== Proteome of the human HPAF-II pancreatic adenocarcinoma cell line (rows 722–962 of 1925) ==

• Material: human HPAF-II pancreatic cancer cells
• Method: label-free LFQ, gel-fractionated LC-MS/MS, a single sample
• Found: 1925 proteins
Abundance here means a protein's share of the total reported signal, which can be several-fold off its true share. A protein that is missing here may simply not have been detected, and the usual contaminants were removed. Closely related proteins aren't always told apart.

• PSAT1, Phosphoserine aminotransferase | 140 ppm
• SRPRB, Signal recognition particle receptor subunit beta | 140 ppm
• RANBP2/RGPD4, E3 SUMO-protein ligase RanBP2 | 140 ppm
• NAP1L4, Nucleosome assembly protein 1-like 4 | 140 ppm
• CNPY2, Protein canopy homolog 2 | 140 ppm
• PTRH2, Peptidyl-tRNA hydrolase 2, mitochondrial | 140 ppm
• BDH1, D-beta-hydroxybutyrate dehydrogenase, mitochondrial | 140 ppm
• DKC1, H/ACA ribonucleoprotein complex subunit DKC1 | 140 ppm
• BAX, Apoptosis regulator BAX | 140 ppm
• MCM7, DNA replication licensing factor MCM7 | 140 ppm
• SUMF2, Inactive C-alpha-formylglycine-generating enzyme 2 | 140 ppm
• PROCR, Endothelial protein C receptor | 140 ppm
• MGMT, Methylated-DNA--protein-cysteine methyltransferase | 140 ppm
• CST3, Cystatin-C | 140 ppm
• SCFD1, Sec1 family domain-containing protein 1 | 140 ppm
• HUWE1/CARNS1, E3 ubiquitin-protein ligase HUWE1 | 140 ppm
• RANGAP1, Ran GTPase-activating protein 1 | 140 ppm
• ERP44, Endoplasmic reticulum resident protein 44 | 130 ppm
• CDC42BPA, Serine/threonine-protein kinase MRCK alpha | 130 ppm
• CEACAM6, Cell adhesion molecule CEACAM6 | 130 ppm
• CTSA, Lysosomal protective protein | 130 ppm
• VAT1, Synaptic vesicle membrane protein VAT-1 homolog | 130 ppm
• MT-ATP8, ATP synthase F(0) complex subunit 8 | 130 ppm
• AIP, AH receptor-interacting protein | 130 ppm
• CHCHD2/CHCHD2P9, Coiled-coil-helix-coiled-coil-helix domain-containing protein 2 | 130 ppm
• ADAR, Double-stranded RNA-specific adenosine deaminase | 130 ppm
• MCM6, DNA replication licensing factor MCM6 | 130 ppm
• STAU1, Double-stranded RNA-binding protein Staufen homolog 1 | 130 ppm
• BRI3BP, BRI3-binding protein | 130 ppm
• KRT19, Keratin, type I cytoskeletal 19 | 130 ppm
• PON2, Serum paraoxonase/arylesterase 2 | 130 ppm
• LYPLAL1, Lysophospholipase-like protein 1 | 130 ppm
• SLC25A13, Electrogenic aspartate/glutamate antiporter SLC25A13, mitochondrial | 130 ppm
• MMAB, Corrinoid adenosyltransferase MMAB | 130 ppm
• USP5/USP13, Ubiquitin carboxyl-terminal hydrolase 5 | 130 ppm
• PFKM, ATP-dependent 6-phosphofructokinase, muscle type | 130 ppm
• CISD2, CDGSH iron-sulfur domain-containing protein 2 | 130 ppm
• PSMB7, Proteasome subunit beta type-7 | 130 ppm
• TNKS1BP1, 182 kDa tankyrase-1-binding protein | 130 ppm
• PNPT1, Polyribonucleotide nucleotidyltransferase 1, mitochondrial | 130 ppm
• FEN1, Flap endonuclease 1 | 130 ppm
• FLII, Protein flightless-1 homolog | 120 ppm
• PLOD3, Multifunctional procollagen lysine hydroxylase and glycosyltransferase LH3 | 120 ppm
• IFI16/PYHIN1, Gamma-interferon-inducible protein 16 | 120 ppm
• DTX3L, E3 ubiquitin-protein ligase DTX3L | 120 ppm
• EEF1E1, Eukaryotic translation elongation factor 1 epsilon-1 | 120 ppm
• ASNS, Asparagine synthetase [glutamine-hydrolyzing] | 120 ppm
• FAF2, FAS-associated factor 2 | 120 ppm
• ALDH7A1, Alpha-aminoadipic semialdehyde dehydrogenase | 120 ppm
• TWF2/TLR9, Twinfilin-2 | 120 ppm
• ESD, S-formylglutathione hydrolase | 120 ppm
• SUCLG2, Succinate--CoA ligase [GDP-forming] subunit beta, mitochondrial | 120 ppm
• AHCY, Adenosylhomocysteinase | 120 ppm
• TACO1, Translational activator of cytochrome c oxidase 1 | 120 ppm
• NUDC, Nuclear migration protein nudC | 120 ppm
• GLG1, Golgi apparatus protein 1 | 120 ppm
• PDXDC1/PDXDC2P, Pyridoxal-dependent decarboxylase domain-containing protein 1 | 120 ppm
• PYCR3, Pyrroline-5-carboxylate reductase 3 | 120 ppm
• RDX, Radixin | 120 ppm
• TMEM33, Transmembrane protein 33 | 120 ppm
• CDV3, Protein CDV3 homolog | 120 ppm
• TOMM34, Mitochondrial import receptor subunit TOM34 | 120 ppm
• CDC42BPB, Serine/threonine-protein kinase MRCK beta | 120 ppm
• VMA21, Vacuolar ATPase assembly integral membrane protein VMA21 | 120 ppm
• AP2A1, AP-2 complex subunit alpha-1 | 120 ppm
• MRPS6, Small ribosomal subunit protein bS6m | 120 ppm
• DNPEP, Aspartyl aminopeptidase | 120 ppm
• RRAS, Ras-related protein R-Ras | 120 ppm
• SFXN1, Sideroflexin-1 | 120 ppm
• ATL3, Atlastin-3 | 120 ppm
• ACIN1, Apoptotic chromatin condensation inducer in the nucleus | 120 ppm
• GRHPR, Glyoxylate reductase/hydroxypyruvate reductase | 120 ppm
• VPS4B, Vacuolar protein sorting-associated protein 4B | 120 ppm
• DNM1L, Dynamin-1-like protein | 120 ppm
• ATP6V1G1/ATP6V1G2, V-type proton ATPase subunit G 1 | 120 ppm
• MAP2K2, Dual specificity mitogen-activated protein kinase kinase 2 | 110 ppm
• SDCBP, Syntenin-1 | 110 ppm
• PSMB4, Proteasome subunit beta type-4 | 110 ppm
• HELZ2, 3'-5' exoribonuclease HELZ2 | 110 ppm
• H1-4, Histone H1.4 | 110 ppm
• SELENBP1, Methanethiol oxidase | 110 ppm
• U2SURP, U2 snRNP-associated SURP motif-containing protein | 110 ppm
• TMEM205, Transmembrane protein 205 | 110 ppm
• MCM3, DNA replication licensing factor MCM3 | 110 ppm
• NDUFB5, NADH dehydrogenase [ubiquinone] 1 beta subcomplex subunit 5, mitochondrial | 110 ppm
• PTMA, Prothymosin alpha | 110 ppm
• ALDH1A1, Aldehyde dehydrogenase 1A1 | 110 ppm
• TCOF1, Treacle protein | 110 ppm
• NSDHL, Sterol-4-alpha-carboxylate 3-dehydrogenase, decarboxylating | 110 ppm
• DYNC1LI2, Cytoplasmic dynein 1 light intermediate chain 2 | 110 ppm
• CLINT1, Clathrin interactor 1 | 110 ppm
• SUGT1, Protein SGT1 homolog | 110 ppm
• IFI27, Interferon alpha-inducible protein 27, mitochondrial | 110 ppm
• IRF2BP2, Interferon regulatory factor 2-binding protein 2 | 110 ppm
• RMDN1, Regulator of microtubule dynamics protein 1 | 110 ppm
• NUP93, Nuclear pore complex protein Nup93 | 110 ppm
• SARG, Specifically androgen-regulated gene protein | 110 ppm
• TRMT112, Multifunctional methyltransferase subunit TRM112-like protein | 110 ppm
• CYFIP1, Cytoplasmic FMR1-interacting protein 1 | 110 ppm
• SPTLC1, Serine palmitoyltransferase 1 | 110 ppm
• ADIRF, Adipogenesis regulatory factor | 110 ppm
• ROCK2, Rho-associated protein kinase 2 | 110 ppm
• PPM1G, Protein phosphatase 1G | 110 ppm
• SF3B5, Splicing factor 3B subunit 5 | 110 ppm
• BRK1, Protein BRICK1 | 110 ppm
• HK1, Hexokinase-1 | 110 ppm
• ABCC3, ATP-binding cassette sub-family C member 3 | 110 ppm
• SCRN1, Secernin-1 | 110 ppm
• DCTN2, Dynactin subunit 2 | 110 ppm
• IARS2, Isoleucine--tRNA ligase, mitochondrial | 110 ppm
• NCLN, BOS complex subunit NCLN | 110 ppm
• LARS1, Leucine--tRNA ligase, cytoplasmic | 110 ppm
• COX7A2L, Cytochrome c oxidase subunit 7A2-like, mitochondrial | 100 ppm
• CBR3, Carbonyl reductase [NADPH] 3 | 100 ppm
• ZYX, Zyxin | 100 ppm
• TTC9, Tetratricopeptide repeat protein 9A | 100 ppm
• SRP72, Signal recognition particle subunit SRP72 | 100 ppm
• SNAP23, Synaptosomal-associated protein 23 | 100 ppm
• ATOX1, Copper transport protein ATOX1 | 100 ppm
• PTPA, Serine/threonine-protein phosphatase 2A activator | 100 ppm
• PGM2, Phosphopentomutase | 100 ppm
• GLTP, Glycolipid transfer protein | 100 ppm
• CA13, Carbonic anhydrase 13 | 100 ppm
• JPT2, Jupiter microtubule associated homolog 2 | 100 ppm
• SDF2L1, Stromal cell-derived factor 2-like protein 1 | 100 ppm
• PHGDH, D-3-phosphoglycerate dehydrogenase | 100 ppm
• MYO18A, Unconventional myosin-XVIIIa | 100 ppm
• VPS28, Vacuolar protein sorting-associated protein 28 homolog | 100 ppm
• NDUFB11, NADH dehydrogenase [ubiquinone] 1 beta subcomplex subunit 11, mitochondrial | 100 ppm
• AGPS, Alkyldihydroxyacetonephosphate synthase, peroxisomal | 99 ppm
• DHRS4/DHRS4L1, Dehydrogenase/reductase SDR family member 4 | 99 ppm
• LRRC47, Leucine-rich repeat-containing protein 47 | 99 ppm
• IQGAP2, Ras GTPase-activating-like protein IQGAP2 | 99 ppm
• BAG6, Large proline-rich protein BAG6 | 99 ppm
• HEBP1, Heme-binding protein 1 | 99 ppm
• MOV10, Helicase MOV-10 | 99 ppm
• PTPN1, Tyrosine-protein phosphatase non-receptor type 1 | 99 ppm
• LBR, Delta(14)-sterol reductase LBR | 99 ppm
• PITPNB, Phosphatidylinositol transfer protein beta isoform | 98 ppm
• RAB34, Ras-related protein Rab-34 | 98 ppm
• ACOT13, Acyl-coenzyme A thioesterase 13 | 98 ppm
• DENR, Density-regulated protein | 98 ppm
• MRPS34, Small ribosomal subunit protein mS34 | 97 ppm
• TSPAN1, Tetraspanin-1 | 97 ppm
• PREP, Prolyl endopeptidase | 97 ppm
• STXBP2, Syntaxin-binding protein 2 | 96 ppm
• F3, Tissue factor | 96 ppm
• CRK, Adapter molecule crk | 96 ppm
• NSF, Vesicle-fusing ATPase | 95 ppm
• GOLM1, Golgi membrane protein 1 | 95 ppm
• REXO2, Oligoribonuclease, mitochondrial | 95 ppm
• NIT2, Omega-amidase NIT2 | 95 ppm
• ATP5IF1, ATPase inhibitor, mitochondrial | 95 ppm
• RAB22A, Ras-related protein Rab-22A | 95 ppm
• MTX2, Metaxin-2 | 94 ppm
• NTPCR, Cancer-related nucleoside-triphosphatase | 94 ppm
• ACAT1, Acetyl-CoA acetyltransferase, mitochondrial | 93 ppm
• HMGCS1, Hydroxymethylglutaryl-CoA synthase, cytoplasmic | 93 ppm
• UBL4A, Ubiquitin-like protein 4A | 93 ppm
• NDUFB9, NADH dehydrogenase [ubiquinone] 1 beta subcomplex subunit 9 | 93 ppm
• PPP1R7, Protein phosphatase 1 regulatory subunit 7 | 92 ppm
• CD47, Leukocyte surface antigen CD47 | 92 ppm
• ARFIP1, Arfaptin-1 | 92 ppm
• VTI1B, Vesicle transport through interaction with t-SNAREs homolog 1B | 92 ppm
• PYCARD, Apoptosis-associated speck-like protein containing a CARD | 92 ppm
• ADD1, Alpha-adducin | 92 ppm
• PMPCA, Mitochondrial-processing peptidase subunit alpha | 91 ppm
• EIF3H, Eukaryotic translation initiation factor 3 subunit H | 91 ppm
• ABI1, Abl interactor 1 | 90 ppm
• GDA, Guanine deaminase | 90 ppm
• GUK1, Guanylate kinase | 90 ppm
• PHPT1, 14 kDa phosphohistidine phosphatase | 90 ppm
• KIF13B/STARD9, Kinesin-like protein KIF13B | 89 ppm
• MYO6, Unconventional myosin-VI | 89 ppm
• ITGAV, Integrin alpha-V | 89 ppm
• METAP1, Methionine aminopeptidase 1 | 89 ppm
• FUBP3, Far upstream element-binding protein 3 | 89 ppm
• NDUFV2, NADH dehydrogenase [ubiquinone] flavoprotein 2, mitochondrial | 89 ppm
• EMC7, Endoplasmic reticulum membrane protein complex subunit 7 | 89 ppm
• MANBAL, Protein MANBAL | 88 ppm
• PDCD5, Programmed cell death protein 5 | 88 ppm
• PRR15, Proline-rich protein 15 | 88 ppm
• THEM6, Protein THEM6 | 88 ppm
• PAPSS1, Bifunctional 3'-phosphoadenosine 5'-phosphosulfate synthase 1 | 88 ppm
• NIPSNAP2, Protein NipSnap homolog 2 | 87 ppm
• BCLAF1, Bcl-2-associated transcription factor 1 | 87 ppm
• NME3, Nucleoside diphosphate kinase 3 | 87 ppm
• MRPL46, Large ribosomal subunit protein mL46 | 87 ppm
• HK2, Hexokinase-2 | 87 ppm
• CLTA, Clathrin light chain A | 87 ppm
• SYPL1, Synaptophysin-like protein 1 | 87 ppm
• TOR1AIP1, Torsin-1A-interacting protein 1 | 87 ppm
• LCP1, Plastin-2 | 87 ppm
• IFI35, Interferon-induced 35 kDa protein | 86 ppm
• MACROD1, ADP-ribose glycohydrolase MACROD1 | 86 ppm
• MRPS26, Small ribosomal subunit protein mS26 | 86 ppm
• MEAK7, MTOR-associated protein MEAK7 | 86 ppm
• DHFR/DHFR2, Dihydrofolate reductase | 86 ppm
• NDUFA7, NADH dehydrogenase [ubiquinone] 1 alpha subcomplex subunit 7 | 85 ppm
• RNASET2, Ribonuclease T2 | 85 ppm
• ARFGAP1, ADP-ribosylation factor GTPase-activating protein 1 | 85 ppm
• CKAP5, Cytoskeleton-associated protein 5 | 85 ppm
• NDUFC2/NDUFC2-KCTD14, NADH dehydrogenase [ubiquinone] 1 subunit C2 | 85 ppm
• AGL, Glycogen debranching enzyme | 85 ppm
• RAB13, Ras-related protein Rab-13 | 85 ppm
• ATP1B3, Sodium/potassium-transporting ATPase subunit beta-3 | 85 ppm
• ERAP2, Endoplasmic reticulum aminopeptidase 2 | 84 ppm
• HPRT1, Hypoxanthine-guanine phosphoribosyltransferase | 84 ppm
• MCCC2, Methylcrotonoyl-CoA carboxylase beta chain, mitochondrial | 84 ppm
• GTF2A2, Transcription initiation factor IIA subunit 2 | 84 ppm
• DBNL, Drebrin-like protein | 84 ppm
• PFDN4, Prefoldin subunit 4 | 84 ppm
• CLIP1, CAP-Gly domain-containing linker protein 1 | 84 ppm
• ARPC1B, Actin-related protein 2/3 complex subunit 1B | 84 ppm
• EPS8, Epidermal growth factor receptor kinase substrate 8 | 84 ppm
• EMD, Emerin | 84 ppm
• TRNT1, CCA tRNA nucleotidyltransferase 1, mitochondrial | 84 ppm
• HDLBP, Vigilin | 83 ppm
• COPS6, COP9 signalosome complex subunit 6 | 83 ppm
• PPIF, Peptidyl-prolyl cis-trans isomerase F, mitochondrial | 83 ppm
• AK3, GTP:AMP phosphotransferase AK3, mitochondrial | 83 ppm
• HNMT, Histamine N-methyltransferase | 82 ppm
• NPC2, NPC intracellular cholesterol transporter 2 | 82 ppm
• EEA1, Early endosome antigen 1 | 82 ppm
• BROX, BRO1 domain-containing protein BROX | 81 ppm
• DUSP3, Dual specificity protein phosphatase 3 | 81 ppm
• NOMO2/NOMO3, BOS complex subunit NOMO2 | 81 ppm
• KLK10, Kallikrein-10 | 81 ppm
• COX20, Cytochrome c oxidase assembly protein COX20, mitochondrial | 81 ppm
• DLG1, Disks large homolog 1 | 80 ppm
• RPL14, Large ribosomal subunit protein eL14 | 80 ppm
• NDUFA13, NADH dehydrogenase [ubiquinone] 1 alpha subcomplex subunit 13 | 80 ppm
• ATP5MJ, ATP synthase F(0) complex subunit j, mitochondrial | 80 ppm
• CALU, Calumenin | 80 ppm
• GNE, Bifunctional UDP-N-acetylglucosamine 2-epimerase/N-acetylmannosamine kinase | 80 ppm
• GALM, Galactose mutarotase | 80 ppm
• ZC3HAV1, Zinc finger CCCH-type antiviral protein 1 | 79 ppm
• GAR1, H/ACA ribonucleoprotein complex subunit 1 | 79 ppm
• MRPS23, Small ribosomal subunit protein mS23 | 79 ppm
• TSFM, Elongation factor Ts, mitochondrial | 79 ppm
• CARS1, Cysteine--tRNA ligase, cytoplasmic | 78 ppm